Centromere protein H (CENPH), Homo sapiens

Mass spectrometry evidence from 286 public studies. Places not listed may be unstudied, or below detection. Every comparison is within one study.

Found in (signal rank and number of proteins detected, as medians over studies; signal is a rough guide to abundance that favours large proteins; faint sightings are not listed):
  embryoid bodies [rank 1300 of 7200 (1 study)]
  neural stem cells [rank 1900 of 8400 (2 studies, 950 to 2900)]
  MEL202 R625G-DEG cells [rank 2200 of 7900 (1 study)]
  germinal vesicle oocytes [rank 2000 of 6000 (1 study)]
  2-cell embryo [rank 2000 of 6100 (1 study)]
  NALM-6 cells [rank 2400 of 8100 (1 study)]
  CHME3 cells [rank 1800 of 3800 (1 study)]
  OCI cells [rank 1600 of 2600 (1 study)]
  Flp-In 293 cells [rank 2900 of 7700 (1 study)]
  foreskin fibroblasts [rank 2900 of 7200 (1 study)]
  22Rv1 cells [rank 2700 of 6100 (2 studies, 1400 to 4000)]
  PEO1 cells [rank 2700 of 6300 (1 study)]
  urothelial cells (Homo sapiens with BK polyomavirus) [rank 3000 of 7500 (1 study)]
  HEK293 Flp-In cells [rank 3300 of 8400 (1 study)]
  KM12SM cells [rank 2900 of 6700 (1 study)]
  cultured breast cell line [rank 3000 of 6900 (1 study)]
  HAP1 cells [rank 3000 of 7100 (10 studies, middle half 2900 to 3300)]
  SW620 cells [rank 3100 of 7300 (2 studies, 2600 to 3600)]
  RKO cells [rank 3000 of 7000 (3 studies, 1600 to 4600)]
  ChiPS4 cells [rank 2300 of 3900 (1 study)]
  MM.1S cells [rank 3100 of 7000 (3 studies, 3100 to 4400)]
  MOLT-4 cells [rank 2800 of 5600 (2 studies, 2200 to 3400)]
  H460 cells [rank 3000 of 6500 (1 study)]
  urothelial cells [rank 3300 of 7500 (1 study)]
  SUM159PT cells [rank 3000 of 6400 (3 studies, 2400 to 4400)]
  K562 cells [rank 3100 of 6900 (15 studies, middle half 2800 to 3800)]
  embryonic stem cells [rank 3600 of 9000 (3 studies, 2000 to 4100)]
  induced pluripotent stem cells [rank 3400 of 7800 (13 studies, middle half 3000 to 3900)]
  U2OS cells [rank 3400 of 7500 (6 studies, 2600 to 5800)]
  T cells [rank 2600 of 4400 (1 study)]
  U937 cells [rank 3200 of 6800 (2 studies, 3100 to 3400)]
  iPSC-derived cardiomyocytes [rank 3600 of 8600 (2 studies, 2100 to 5200)]
  lymphoma cell lines [rank 3800 of 9100 (1 study)]
  OCI-Ly1 cells [rank 3500 of 7900 (1 study)]
  iPS cells [rank 2600 of 4300 (3 studies, 2300 to 4000)]
  neural progenitor cells [rank 3500 of 7500 (2 studies, 3400 to 3500)]
  HaCaT cells (Homo sapiens with Human alphaherpesvirus 1) [rank 3100 of 5800 (1 study)]
  BeWo b30 cells [rank 2600 of 4000 (1 study)]
  stem cell-derived cerebral organoids [rank 3100 of 5600 (1 study)]
  osteosarcoma cells [rank 3600 of 7100 (1 study)]
  LP-1 cells [rank 3800 of 8100 (1 study)]
  NT2 cells [rank 3300 of 6100 (2 studies, 1300 to 5300)]
  Jurkat cells [rank 3500 of 6500 (13 studies, middle half 2600 to 3900)]
  HEK293T cells [rank 3600 of 7000 (21 studies, middle half 2400 to 4300)]
  giant cell tumor of bone cells [rank 3700 of 7000 (1 study)]
  CD4+ CAR-T cells [rank 3100 of 5100 (1 study)]
  UM-UC-3 cells [rank 3100 of 5200 (1 study)]
  KM12C cells [rank 3600 of 6800 (1 study)]
  T-REx-293 cells [rank 4100 of 8900 (1 study)]
  bone marrow mesenchymal stem cells [rank 3700 of 7100 (1 study)]
  Ramos cells [rank 3600 of 6700 (2 studies, 3000 to 4200)]
  tumor pericytes [rank 3300 of 5600 (1 study)]
  iPSC-derived midbrain progenitor cells [rank 3600 of 6700 (1 study)]
  SK-MEL-239 cells [rank 3000 of 4700 (1 study)]
  THP-1 macrophages (Homo sapiens with Vaccinia virus) [rank 3800 of 7200 (1 study)]
  HaCaT cells [rank 4100 of 8400 (3 studies, 2600 to 5700)]
  iPSC-derived neurons [rank 3600 of 6300 (2 studies, 2100 to 5100)]
  Ewing sarcoma cells [rank 3900 of 7300 (1 study)]
  HEK293 cells [rank 3800 of 7200 (23 studies, middle half 3200 to 4500)]
  A549 cells (Homo sapiens with Human adenovirus C serotype 5) [rank 3400 of 5600 (1 study)]
  iPSC-derived cardiomyocyte differentiation culture [rank 3000 of 4400 (1 study)]
  GP2d cells [rank 3700 of 6700 (1 study)]
  osteoblasts [rank 3800 of 7100 (1 study)]
  HUVEC-CS cells [rank 3500 of 5900 (1 study)]
  HMC3 cells [rank 4100 of 8100 (2 studies, 4100 to 4200)]
  NT2-D1 cells [rank 3200 of 4800 (1 study)]
  NCI-H2030 cells [rank 4100 of 7900 (1 study)]
  colon cancer cells [rank 3600 of 6100 (1 study)]
  THP-1 cells [rank 3900 of 7100 (1 study)]
  A549-ACE2 cells [rank 3500 of 5700 (2 studies, 3400 to 3700)]
  Flp-In T-REx 293 cells [rank 4300 of 8300 (1 study)]
  THP-1 macrophages [rank 3900 of 7100 (1 study)]
  U1 cells (Homo sapiens with Human immunodeficiency virus 1) [rank 3800 of 6400 (1 study)]
  DLD-1 cells [rank 4600 of 9300 (2 studies, 4400 to 4800)]
  renal proximal tubular epithelial cells [rank 4100 of 7500 (1 study)]
  CD8+ CAR-T cells [rank 3800 of 6400 (1 study)]
  renal proximal tubular epithelial cells (Homo sapiens with BK polyomavirus) [rank 4100 of 7500 (1 study)]
  GAMG cells [rank 4000 of 7000 (2 studies, 3600 to 4400)]
  A375 cells [rank 4000 of 6800 (7 studies, 2900 to 4700)]
  blastocyst [rank 3700 of 5800 (1 study)]
  OV231 cells [rank 4100 of 7200 (1 study)]
  TIG-3 cells [rank 4000 of 6700 (1 study)]
  CD4+ T cells [rank 4300 of 7700 (1 study)]
  Panc-1 cells [rank 4100 of 7200 (4 studies, 3400 to 4600)]
  AsPC-1 cells [rank 4000 of 6700 (1 study)]
  MAST109 cells [rank 4600 of 8700 (1 study)]
  1321N1 cells [rank 5100 of 11000 (1 study)]
  SW480 cells [rank 4400 of 7900 (5 studies, 2700 to 5900)]
  LM2 cells [rank 4300 of 7400 (1 study)]
  T-ALL cells [rank 4300 of 7500 (1 study)]
  HT-1080 cells [rank 4700 of 8500 (2 studies, 4400 to 4900)]
  SK-MEL-28 cells [rank 5200 of 11000 (1 study)]
  A375R cells [rank 3800 of 5600 (1 study)]
  SH-SY5Y cells [rank 4600 of 8100 (8 studies, middle half 3700 to 5000)]
  A549-ACE2 cells (Homo sapiens with Severe acute respiratory syndrome coronavirus 2) [rank 3900 of 5700 (2 studies, 3600 to 4100)]
  vertebra bone marrow [rank 3800 of 5400 (1 study)]
  A431 cells [rank 4600 of 8000 (2 studies, 4100 to 5100)]
  Merkel cell carcinoma xenograft tumor (Homo sapiens with Mus musculus) [rank 5300 of 11000 (1 study)]
  A673 cells [rank 4100 of 6300 (1 study)]
  SNU-423 cells [rank 4200 of 6600 (1 study)]
  MIA PaCa-2 cells [rank 4300 of 7000 (3 studies, 2900 to 5800)]
  Mast97 cells [rank 4800 of 8700 (1 study)]
  OPM-2 cells [rank 4700 of 8100 (1 study)]
  MV4-11 cells [rank 4700 of 8100 (2 studies, 4400 to 4900)]
  LX-2 cells [rank 4400 of 7300 (2 studies, 4100 to 4800)]
  SNU-C5 cells [rank 4700 of 8000 (1 study)]
  SK-MEL-2 cells [rank 4200 of 6600 (1 study)]
  MCF7 cells [rank 4700 of 7900 (6 studies, 3900 to 5300)]
  SNU-C5 cells (Homo sapiens with Escherichia coli) [rank 5100 of 9100 (1 study)]
  ML-2 cells [rank 4000 of 5800 (1 study)]
  RC-K8 cells [rank 4700 of 7800 (1 study)]
  PC-3 cells [rank 4700 of 7700 (2 studies, 3200 to 6100)]
  SEM cells [rank 4800 of 8100 (1 study)]
  cervical squamous cell carcinoma cells [rank 4300 of 6300 (1 study)]
  iPSC-derived neuronal cells [rank 4700 of 7600 (1 study)]
  MDA-MB-468 cells [rank 5600 of 11000 (1 study)]
  A549 cells [rank 4600 of 7400 (6 studies, 2600 to 6500)]
  fibroblasts [rank 4700 of 7500 (2 studies, 4600 to 4700)]
  K029A cells [rank 4400 of 6600 (1 study)]
  colorectal cancer organoids [rank 4300 of 6200 (1 study)]
  MCF7 and T47D cells [rank 4700 of 7400 (1 study)]
  WM239A cells [rank 4600 of 7200 (1 study)]
  SK-N-BE(2) cells [rank 4800 of 7600 (1 study)]
  fibroblasts (Homo sapiens with Murine respirovirus) [rank 4700 of 7300 (1 study)]
  HCT116 cells [rank 5200 of 9000 (3 studies, 4400 to 6600)]
  SK-MEL-147 cells [rank 4900 of 8000 (1 study)]
  prostate cancer cells [rank 5400 of 9600 (1 study)]
  A549 cells (Homo sapiens with Simian adenovirus Y25 with Severe acute respiratory syndrome coronavirus 2) [rank 4400 of 6400 (1 study)]
  A2780 cells [rank 4800 of 7600 (2 studies, 4300 to 5400)]
  LPS141 cells [rank 4500 of 6600 (1 study)]
  HepG2 cells [rank 5100 of 8200 (1 study)]
  BLM cells [rank 4900 of 7700 (1 study)]
  OVCAR-3 cells [rank 5200 of 8700 (2 studies, 4300 to 6200)]
  BE(2)-C cells [rank 4800 of 7400 (1 study)]
  LS1034 cells [rank 5000 of 7900 (1 study)]
  cultured cancer cells [rank 5200 of 8300 (1 study)]
  MD55A3 cells [rank 5000 of 7700 (1 study)]
  A549-hACE2 cells (Homo sapiens with Severe acute respiratory syndrome coronavirus 2) [rank 4700 of 6700 (1 study)]
  HMy2.C1R cells [rank 5000 of 7700 (1 study)]
  A549-hACE2 cells [rank 4700 of 6700 (1 study)]
  U-87 MG cells [rank 4900 of 7400 (1 study)]
  HT-29 cells [rank 5500 of 9100 (3 studies, 1300 to 5700)]
  induced neurons [rank 5100 of 7800 (2 studies, 3600 to 6600)]
  KBM-7 cells [rank 5000 of 7500 (1 study)]
  DAOY cells [rank 4800 of 7000 (1 study)]
  KCNR cells [rank 5500 of 8700 (1 study)]
  MDA-MB-231 cells [rank 5600 of 9300 (4 studies, 4400 to 6400)]
  293T cells [rank 5200 of 7600 (1 study)]
  H441 cells [rank 5300 of 7700 (2 studies)]
  293T cells (Homo sapiens with Severe acute respiratory syndrome coronavirus 2) [rank 5300 of 7600 (1 study)]
  Huh7 cells [rank 5300 of 7600 (3 studies, 5000 to 6500)]
  NCI-H1975 cells [rank 5500 of 7900 (1 study)]
  mobilized peripheral blood CD34+ cells [rank 5700 of 8300 (1 study)]
  KYSE-270 cells [rank 5700 of 8300 (1 study)]
  NCI-H660 cells [rank 6100 of 9500 (1 study)]
  JJN-3 cells [rank 5800 of 8400 (1 study)]
  LNCaP cells [rank 6000 of 8800 (1 study)]
  LS180 cells [rank 6800 of 11000 (1 study)]

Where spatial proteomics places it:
  nucleus [NCI-H2009 cells, HEK293 cells]
  centrosome (UniProt gives nucleus and chromosome) [HEK293 cells]

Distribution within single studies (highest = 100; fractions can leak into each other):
  HCC1569 cells 100, BT-549 cells 90, HCC70 cells 79, LCC2 cells 79, down to SK-BR-3 cells 40
  CAL-51 cells 100, HCC1143 cells 67, T47D cells 64, MDA-MB-157 cells 57, down to HCC1419 cells 35
  induced pluripotent stem cells 100, embryoid bodies 74, foreskin fibroblasts 32
  embryonic stem cells 100, embryoid bodies 83, foreskin fibroblasts 42
  embryonic stem cells 100, embryoid bodies 50, foreskin fibroblasts 37
  HEK293T cells 100, U2OS cells 54, RPE1 cells 53, HCT116 cells 30
  HLE cells 100, PH5CH hepatocytes 76, HLF cells 50, HuH-6 cells 41, down to HepG2 cells 10
  A431 cells 100, K562 cells 98, NCI-H2030 cells 94, Jurkat cells 64, down to MCF7 cells 33
  HLE cells 100, PH5CM-LTb1 cells 86, PH5CH cells 75, PH5CH-LTm cells 62, down to HepG2 cells 10

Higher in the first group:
  EBV infection (4 days) vs uninfected, in primary B cells isolated from human peripheral blood and cultured: 3.7-fold (n=3)
  EBV infection (7 days) vs uninfected, in primary B cells isolated from human peripheral blood and cultured: 3.1-fold (n=3)
  EBV infection (14 days) vs uninfected, in primary B cells isolated from human peripheral blood and cultured: 2.7-fold (n=3)
  heat shock vs control, in crude chromatin fraction of human HEK293 cells: 2.7-fold (n=3)
  heat shock followed by recovery vs control, in crude chromatin fraction of human HEK293 cells: 2.4-fold (n=3)
  iPSC 201B7 vs parental dermal fibroblasts, in human induced pluripotent stem cells 201B7 vs human dermal fibroblasts HDF1388 in culture: quantified only in iPSC (n=3)
  pitavastatin plus GGPP vs pitavastatin alone, in BRAF-inhibitor resistant cells, in human K029A melanoma cells: 1.5-fold (n=3)
  PUM2 siRNA vs non-targeting siRNA, in human KGN granulosa tumor cells: 1.7-fold (n=3)
  squamous cell carcinoma vs adenocarcinoma, in early-stage non-small cell lung cancer tumours: 1.6-fold (n=32)
  large cell carcinoma vs adenocarcinoma, in early-stage non-small cell lung cancer tumours: 1.5-fold (n=22)
  large cell neuroendocrine carcinoma vs adenocarcinoma, in early-stage non-small cell lung cancer tumours: 2.1-fold (n=10)
  doxycycline-induced EWSR1-FLI1 knockdown vs untreated, in human SK-ES-1 Ewing sarcoma cells with doxycycline-inducible EWSR1-FLI1 shRNA: 13-fold (n=3)
  500 nM decitabine vs untreated, in human SKOV3-IP1 ovarian cancer cells: quantified only in decitabine (n=3)
  chronic vs acute stimulation at day 8, in in vitro stimulated primary human T cells: 2.7-fold (n=3)
  MVA infection (12 h) vs mock-infected (12 h), in PMA-differentiated human THP-1 macrophages: 1.5-fold (n=2)
  MVA infection with cytosine arabinoside (12 h) vs mock-infected (12 h), in PMA-differentiated human THP-1 macrophages: 1.5-fold (n=2)
  H2O2 (60 min) vs untreated, in chromatin fraction of human U2OS cells: 2-fold (n=4)

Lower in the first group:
  6 Gy irradiation (48 h) vs untreated, in PBRM1 knockout cells, in human 1BR3-hTERT immortalized fibroblasts: 2.9-fold (n=2)
  vemurafenib (24 h) vs untreated, in human A375 melanoma cells: 1.9-fold (n=3)
  riboflavin-deficient vs 1 µM riboflavin medium, 144 h, in human A375 melanoma cells: 2.3-fold (n=5)
  CR-1-31-B (10 nM, 36 h) vs DMSO, in human A375 melanoma cells: 2.7-fold (n=4)
  CR-1-31-B (10 nM, 36 h) vs DMSO, in BRAF-inhibitor-resistant human A375R melanoma cells selected with PLX4032: 2-fold (n=4)
  gefitinib (48 h) vs untreated, both with control siRNA, in human A431 epidermoid carcinoma cells: 1.5-fold (n=3)
  SARS-CoV-2 infection (24 h) vs uninfected, in human A549-ACE2 cells: 1.3-fold (n=2)
  doxycycline-induced EWSR1-FLI1 knockdown vs untreated, in human A673 Ewing sarcoma cells with doxycycline-inducible EWSR1-FLI1 shRNA: 2.5-fold (n=3)
  LPS (24 h) vs untreated, in differentiated polarized monolayers of human ARPE-19 cells: 1.5-fold (n=3)
  tazemetostat vs DMSO, wild-type HIV-1 infection, in human CD4+ T cells infected in vitro with wild-type HIV-1: 1.5-fold (n=6)
  cortical organoids (IDMA medium) vs undifferentiated iPSCs, in 10-week cortical organoids differentiated from human induced pluripotent stem cells vs human induced pluripotent stem cells (UCLiOO017-A-1 line): quantified only in iPSC (n=3)
  14 days of differentiation (PBS) vs undifferentiated, in human neural stem cells differentiated in culture for 14 days vs human neural stem cells in culture: 1.8-fold (n=3)
  embryoid bodies vs iPSCs, in embryoid bodies differentiated from human hi12 iPSCs vs human hi12 induced pluripotent stem cells: 1.4-fold (n=3)
  embryoid body differentiation vs undifferentiated stem cells, in embryoid bodies differentiated from human HS980 embryonic stem cells vs human HS980 embryonic stem cells: 2-fold (n=3)
  YRDC knockdown vs control knockdown, both in high threonine medium, in human GSC456 glioblastoma stem cells: 1.4-fold (n=4)
  NUP58 hypomorphic mutant clones vs empty vector control, both early passage, in human HAP1 cells: 1.4-fold (n=3)
  auxin-induced UPF1 depletion (24 h) vs DMSO, in human HCT116 cells with auxin-inducible degron-tagged UPF1: 1.6-fold (n=4)
  indisulam (24 h) vs DMSO, in human HCT116 cells: 2.3-fold (n=6)
  BI03058451 (1 µM, 24 h) vs DMSO, in human HEK293 cells: 2-fold (n=3)
  cycloheximide (100 µg/ml, 24 h) vs DMSO, in human HEK293 cells: 2-fold (n=3)
  CC-885 (1 µM, 24 h) vs DMSO, in human HEK293 cells: 1.9-fold (n=3)
  Zika virus infection vs mock, in empty-vector control cells, in human Huh7.5 hepatoma cells transduced with lentivirus: quantified only in control mock (n=4)
  replicative senescent vs proliferative, in NP-40-soluble fraction of human IMR90 lung fibroblasts: 2.7-fold (n=4)
  replicative senescent vs proliferative, both ATP-supplemented, in NP-40-soluble fraction of human IMR90 lung fibroblasts: 3.4-fold (n=4)
  DMAG-17 (3 days) vs untreated, in proliferative early-passage human IMR90 lung fibroblasts: 1.9-fold (n=3)
  serum starvation (0.01% FBS, 1 day) vs complete medium, in proliferative early-passage human IMR90 lung fibroblasts: 4.8-fold (n=3)
  hydrogen peroxide (2 h, lysed 24 h later) vs untreated, in proliferative early-passage human IMR90 lung fibroblasts: 2-fold (n=3)
  replicative senescence vs proliferative cells, in human IMR90 lung fibroblasts: 2-fold (n=4)
  replicative senescence vs proliferative, in human IMR90 lung fibroblasts: 1.6-fold (n=4)
  induced hepatocytes vs iPSCs, both control, in induced hepatocytes differentiated from human iPSCs in culture vs human induced pluripotent stem cells: 2.3-fold (n=5)
  Ngn2-induced neurons (18 days) vs hiPSCs, in human hiPSC-derived Ngn2-induced neurons vs human hiPSCs: 3.5-fold (n=2)
  day 1 vs day 0 of neuronal differentiation, in H9 human embryonic stem cells differentiating into induced neurons by NGN2 induction: 2.1-fold (n=2)
  day 2 vs day 0 of neuronal differentiation, in H9 human embryonic stem cells differentiating into induced neurons by NGN2 induction: 2.3-fold (n=2)
  day 4 vs day 0 of neuronal differentiation, in H9 human embryonic stem cells differentiating into induced neurons by NGN2 induction: 3.2-fold (n=2)
  day 6 vs day 0 of neuronal differentiation, in H9 human embryonic stem cells differentiating into induced neurons by NGN2 induction: 2.7-fold (n=2); this study has 3 more such comparisons
  day 7 of neuronal induction vs undifferentiated iPSCs, in human iPSC-derived cells carrying doxycycline-inducible NGN2, cultured feeder-free: 17-fold (n=3)
  day 14 of neuronal induction vs undifferentiated iPSCs, in human iPSC-derived cells carrying doxycycline-inducible NGN2, cultured feeder-free: 7.2-fold (n=3)
  day 60 vs day 5 of maturation, cTnC D65A mutant, in human iPSC-derived cardiomyocytes: 3.9-fold (n=3)
  iPSC-derived endothelial cells (day 21) vs undifferentiated iPSCs, in human iPSC-derived endothelial cells vs human induced pluripotent stem cells: quantified only in iPSC (n=3)
  day 17 of differentiation vs day 0, in human induced pluripotent stem cells differentiated into keratinocytes in culture: 3.8-fold (n=5)
  day 3 of neuronal differentiation vs undifferentiated iPSCs, in human KOLF2.1J iPSCs differentiated into neurons in culture: 1.7-fold (n=5)
  day 7 of neuronal differentiation vs undifferentiated iPSCs, in human KOLF2.1J iPSCs differentiated into neurons in culture: 6.9-fold (n=5)
  day 21 of neuronal differentiation vs undifferentiated iPSCs, in human KOLF2.1J iPSCs differentiated into neurons in culture: 12-fold (n=5)
  day 28 of neuronal differentiation vs undifferentiated iPSCs, in human KOLF2.1J iPSCs differentiated into neurons in culture: quantified only in day 0 (n=5)
  day 3 vs day 0 of doxycycline-induced NGN3 differentiation, in human NGN3-inducible iPSC-derived neurons (NGN3m line) differentiated in culture: 1.9-fold (n=3)
  day 5 vs day 0 of doxycycline-induced NGN3 differentiation, in human NGN3-inducible iPSC-derived neurons (NGN3m line) differentiated in culture: 3-fold (n=3)
  day 5 vs day 3 of doxycycline-induced NGN3 differentiation, in human NGN3-inducible iPSC-derived neurons (NGN3m line) differentiated in culture: 1.6-fold (n=3)
  day 4 of differentiation vs day 0 iPSCs, in human Ff-I01 iPSCs differentiated into hepatocyte-like cells in 2D culture: 5.4-fold (n=2)
  day 7 of differentiation vs day 0 iPSCs, in human Ff-I01 iPSCs differentiated into hepatocyte-like cells in 2D culture: 3.4-fold (n=3)
  day 9 of differentiation vs day 0 iPSCs, in human Ff-I01 iPSCs differentiated into hepatocyte-like cells in 2D culture: 4.3-fold (n=3)
  day 11 of differentiation vs day 0 iPSCs, in human Ff-I01 iPSCs differentiated into hepatocyte-like cells in 2D culture: 5.5-fold (n=3); this study has 3 more such comparisons
  pitavastatin (24 h) vs DMSO, in BRAF-inhibitor resistant cells, in human K029A melanoma cells: 1.5-fold (n=3)
  LIN28A overexpression vs empty vector, in human K562 cells stably transduced with a lentiviral vector: 1.5-fold (n=3)
  differentiation day 1 (24 h) vs proliferating myoblasts (day -1), in immortalized human KM155C25 skeletal muscle satellite cells: 1.7-fold (n=3)
  differentiation day 2 (48 h) vs proliferating myoblasts (day -1), in immortalized human KM155C25 skeletal muscle satellite cells: 2.5-fold (n=3)
  differentiation day 3 (72 h) vs proliferating myoblasts (day -1), in immortalized human KM155C25 skeletal muscle satellite cells: 2.8-fold (n=3)
  differentiation day 4 (96 h) vs proliferating myoblasts (day -1), in immortalized human KM155C25 skeletal muscle satellite cells: 3.2-fold (n=3)
  LNCaP prostate cancer cells vs benign RWPE-1 cells, both in MEM, in human LNCaP prostate cancer cells vs human RWPE-1 benign prostate epithelial cells: quantified only in RWPE-1 MEM (n=3)
  compound T (48 h) vs DMSO, in human LNCaP cells: 1.6-fold (n=3)
  day 15 of differentiation vs day 0, wild type, in human LUHMES cells differentiated towards neurons in culture: 7.6-fold (n=3)
  tamoxifen-resistant (TAMR) vs parental, both serum-starved and unstimulated, in human MCF7 breast cancer cells: 1.7-fold (n=3)
  doxycycline-induced CTTN knockdown vs uninduced, in Mel-167 circulating melanoma tumor cell line with doxycycline-inducible CTTN shRNA: 2.1-fold (n=3)
  doxycycline-induced EWSR1-FLI1 knockdown vs untreated, in human MHH-ES-1 Ewing sarcoma cells with doxycycline-inducible EWSR1-FLI1 shRNA: 3-fold (n=3)
  palbociclib (24 h) vs DMSO, in human MM.1S multiple myeloma cells: 1.8-fold (n=2)
  YKL-06-102 (24 h) vs DMSO, in human MM.1S multiple myeloma cells: 1.7-fold (n=2)
  100 nM crenolanib vs DMSO control, in human MOLM-14 acute myeloid leukemia cells: 1.7-fold (n=3)
  crenolanib plus HPI-1 combination vs DMSO control, in human MOLM-14 acute myeloid leukemia cells: 1.7-fold (n=3)
  ALKAL2 with lorlatinib vs ALKAL2 alone, 24 h, in human NB1 neuroblastoma cells: 1.5-fold (n=2)
  IFN-γ (48 h) vs no IFN-γ, both with PTP4A1 siRNA, in human NCI-H1944 lung adenocarcinoma cells: 1.7-fold (n=3)
  DOT1L inhibitor plus EZH2 inhibitor vs DMSO, in human OCI-Ly18 diffuse large B cell lymphoma cells: 1.6-fold (n=4)
  doxycycline-induced CDS2 knockout vs DMSO vehicle, in human OMM2.5 uveal melanoma cells expressing Cas9 with a doxycycline-inducible CDS2 sgRNA: 2-fold (n=3)
  RMC-7977 (24 h) vs DMSO, in human PANC-1 pancreatic cancer cells: 1.5-fold (n=3)
  RMC-7977 (168 h) vs DMSO, in human PANC-1 pancreatic cancer cells: 2.8-fold (n=3)
  sotorasib (3 days) vs DMSO, in human pancreatic ductal adenocarcinoma cells: 1.5-fold (n=3)
  sotorasib (5 days) vs DMSO, in human pancreatic ductal adenocarcinoma cells: 1.9-fold (n=3)
  day 3 vs day 0 of neuronal induction, 2D culture, in human ReNcell neural stem cells differentiated into neurons: 4-fold (n=2)
  day 8 vs day 0 of neuronal induction, 2D culture, in human ReNcell neural stem cells differentiated into neurons: 6.2-fold (n=2)
  day 18 vs day 0 of neuronal induction, 2D culture, in human ReNcell neural stem cells differentiated into neurons: 2.4-fold (n=2)
  day 3 vs day 0 of neuronal induction, 3D culture, in human ReNcell neural stem cells differentiated into neurons: 2-fold (n=2); this study has 2 more such comparisons
  FT671 vs DMSO, undifferentiated, in human SH-SY5Y neuroblastoma cells: 2.9-fold (n=3)
  retinoic acid then retinoic acid plus TPA in 10% FBS for 6 days vs undifferentiated, in human SH-SY5Y neuroblastoma cells: 1.6-fold (n=3)
  differentiation for 10 days vs undifferentiated, wild type, in human SH-SY5Y neuroblastoma cells: 12-fold (n=3)
  VZV infection (48 h) vs uninfected, in human SK-N-BE2 neuroblastoma cells: 1.5-fold (n=12)
  hypoxia vs normoxia, both at pH 6.4, in human SW1222 colorectal cancer cells: 1.9-fold (n=3)
  2% DMSO vs N2B27 medium without DMSO, in human naive pluripotent stem cells differentiated in 2D culture toward trophectoderm: 1.7-fold
  prostratin vs untreated, in human U1 promonocytic cells latently infected with HIV-1: 1.3-fold (n=3)
  Nutlin-3a (24 h) vs DMSO, in parental cells, in human U2OS osteosarcoma cells: 2-fold (n=10)
  Nutlin-3a (24 h) vs DMSO, in RFX7 knock-out cells, in human U2OS osteosarcoma cells: 2.4-fold (n=10)
  DON vs untreated, in human U937 promonocytic cells: 1.8-fold (n=3)
  DON plus prostratin vs untreated, in human U937 promonocytic cells: 1.8-fold (n=3)
  etoposide-resistant WERI-ETOR vs parental WERI-RB1, in human WERI-RB1 retinoblastoma cells: 1.6-fold (n=5)
  aging vs control, in human WI-38 fibroblast cells: 6.9-fold

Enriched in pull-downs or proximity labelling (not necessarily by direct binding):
  PLK1-3HA pull-down vs control pull-down, in anti-HA pull-downs from human cultured cells arrested in mitosis with nocodazole and treated with BI-2536: 35-fold (n=6)
  BirA*-FTO pull-down vs NLS-BirA*, in streptavidin BioID pull-downs from human HEK293 T-REx Flp-In cells: 13-fold (n=4)
  BirA*Flag-tLT330 pull-down vs BirA*Flag alone, in streptavidin pull-downs from human HEK293 cells: 5.1-fold (n=3)
  GFP-NRBP1 pull-down vs wild-type cells (no GFP), both treated with 0.5 M sorbitol for 30 min, in anti-GFP pull-downs from human HEK293 cells: 2.4-fold (n=5, technical repeats)
  EGFP-MAST1 truncation mast27 pull-down vs EGFP alone, in GFP-Trap pull-downs from human HEK293 cells overexpressing EGFP-tagged constructs: quantified only in MAST1 trunc 27 (n=3)
  EGFP-MAST1 truncation mast116 pull-down vs EGFP alone, in GFP-Trap pull-downs from human HEK293 cells overexpressing EGFP-tagged constructs: quantified only in MAST1 trunc 116 (n=3)
  EGFP-MAST1 truncation mast168 pull-down vs EGFP alone, in GFP-Trap pull-downs from human HEK293 cells overexpressing EGFP-tagged constructs: quantified only in MAST1 trunc 168 (n=3)
  HA-miniTurboID-DPP9 S730A pull-down vs cells without bait, both with thapsigargin, in streptavidin pull-downs of biotinylated proteins from human HEK293 DPP9 knockout Flp-In T-REx cells: quantified only in mTB-DPP9 S730A bait (n=2)
  HDAC1-BirA* pull-down vs BirA*-NLS, in streptavidin pull-downs from human HEK293T cells transiently expressing BirA* fusion proteins: 2.8-fold (n=3)
  MAFG miniTurbo pull-down (DMSO) vs NLS-miniTurbo control, in streptavidin pull-downs of biotinylated proteins from human HEK293T cells expressing miniTurbo fusions: quantified only in MAFG DMSO (n=2)
  anti-SUMO2/3 IP vs control IgG IP, in wild-type cells, in immunoprecipitates from human U2OS cells: quantified only in WT SUMO2/3 IP (n=3)

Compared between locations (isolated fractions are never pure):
  fibroblasts vs iPSCs, in Homo sapiens: 3-fold lower (n=3)
  foreskin fibroblasts vs H9 embryonic stem cells, in Homo sapiens: 2.4-fold lower (n=3)
  foreskin fibroblasts vs HS980 embryonic stem cells, in Homo sapiens: 2.7-fold lower (n=3)
  immortalized HCMEC/D3 cells vs primary HBMVEC, in Homo sapiens: 2.3-fold higher (n=3)
  HepG2 cells vs PH5CH hepatocytes, in Homo sapiens: 7.9-fold lower (n=3)
  PC3 vs 22RV1 cells, both vehicle controls in full medium, in Homo sapiens: 3.6-fold lower (n=2)
  RKO cells vs iPSCs, in Homo sapiens: 1.5-fold lower (n=3)

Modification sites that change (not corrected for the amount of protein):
  S16 phosphorylation (Q9H3R5): vvDD-IL2 vaccinia virus infection vs mock, in human PANC-1 pancreatic carcinoma cells: 1.4-fold higher (n=4)
  Y57 phosphorylation (Q9H3R5): vvDD-IL2 vaccinia virus infection vs mock, in human PANC-1 pancreatic carcinoma cells: 1.5-fold lower (n=4)